## Homo sapiens POLR3GL – DNA-directed RNA polymerase III subunit RPC7-like

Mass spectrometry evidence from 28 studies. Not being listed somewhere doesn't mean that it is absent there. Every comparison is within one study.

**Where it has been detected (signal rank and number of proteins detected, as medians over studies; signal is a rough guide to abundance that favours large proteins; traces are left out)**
RKO cells [#3600 of 7300 (1 study)]
GAMG cells [#3500 of 6600 (1 study)]
MCF7 cells [#3700 of 5400 (3 studies, 2600 to 4700)]
HMC3 cells [#4700 of 8200 (1 study)]
HEK293T cells [#4500 of 7100 (2 studies, 3900 to 5000)]
pancreatic tumor [#4800 of 7600 (1 study)]
cancer cell lines [#4900 of 7300 (1 study)]
T-ALL cells [#5200 of 7500 (1 study)]
prostate cancer cells [#6300 of 9600 (1 study)]
SH-SY5Y cells [#6500 of 9400 (1 study)]

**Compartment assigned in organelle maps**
nucleus [NCI-H2009 cells, NCI-H727 cells]

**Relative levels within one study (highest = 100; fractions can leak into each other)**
autonomic ganglia cancer cell lines 100, bone cancer cell lines 96, prostate cancer cell lines 80, liver cancer cell lines 62, down to pleura cancer cell lines 15
TANOUE cells 100, MOLT-3 cells 83, ALL-PO cells 82, MOLT-4 cells 79, down to HPB-ALL cells 39

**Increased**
cultured human cells (FamC set); Torin vs DMSO: 1.6-fold (n=4)
human HEK293T cells; cysteine-free medium vs complete medium (24 h): 1.6-fold (n=4)
H9 human embryonic stem cells differentiating into induced neurons by NGN2 induction; day 1 vs day 0 of neuronal differentiation: 2.2-fold (n=2)
H9 human embryonic stem cells differentiating into induced neurons by NGN2 induction; day 2 vs day 0 of neuronal differentiation: 4.3-fold (n=2)
H9 human embryonic stem cells differentiating into induced neurons by NGN2 induction; day 4 vs day 0 of neuronal differentiation: 7.9-fold (n=2)
H9 human embryonic stem cells differentiating into induced neurons by NGN2 induction; day 6 vs day 0 of neuronal differentiation: 8.3-fold (n=2); this study has 3 more such comparisons
human KASUMI-10 acute lymphoblastic leukemia cells; triciribine (24 h) vs DMSO (24 h): 1.5-fold (n=4)
human MOLM-14 acute myeloid leukemia cells; 100 nM crenolanib vs DMSO control: 1.4-fold (n=3)
human OCI-Ly18 diffuse large B cell lymphoma cells; DOT1L inhibitor plus EZH2 inhibitor vs DMSO: 1.6-fold (n=4)
human OCI-Ly8 diffuse large B cell lymphoma cells; DOT1L inhibitor plus EZH2 inhibitor vs DMSO: 1.5-fold (n=4)
human ReNcell neural stem cells differentiated into neurons; day 3 vs day 0 of neuronal induction, 2D culture: 2-fold (n=2)
human ReNcell neural stem cells differentiated into neurons; day 8 vs day 0 of neuronal induction, 2D culture: 2.2-fold (n=2)
human ReNcell neural stem cells differentiated into neurons; day 18 vs day 0 of neuronal induction, 2D culture: 2-fold (n=2)
human U1 promonocytic cells latently infected with HIV-1; prostratin vs untreated: 1.8-fold (n=3)
human U1 promonocytic cells latently infected with HIV-1; DON vs untreated: 1.6-fold (n=3)
human U1 promonocytic cells latently infected with HIV-1; DON plus prostratin vs untreated: 1.9-fold (n=3)

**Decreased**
human HepG2 cells; PRMT6 knockout vs none, both in JMJD5 knockout cells: 2-fold (n=3)
proliferative early-passage human IMR90 lung fibroblasts; hydrogen peroxide (2 h, lysed 24 h later) vs untreated: 1.5-fold (n=3)
human VCaP prostate cancer cells after 2 days in hormone-deprived medium; 1 nM R1881 for 28 h vs DMSO: 1.7-fold (n=3)

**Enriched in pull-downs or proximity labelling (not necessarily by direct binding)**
anti-myc pull-downs from human HEK293T cells; EMC1-myc (Bpa variants) pull-down vs empty vector control: 3.4-fold (n=4)
lysates of interferon-treated, differentiated HBV-replicating HepG2H1.3 cells, pulled down with streptavidin beads; double-stranded DNA oligomer 033 pull-down vs beads only: quantified only in dsDNA 033 (n=4)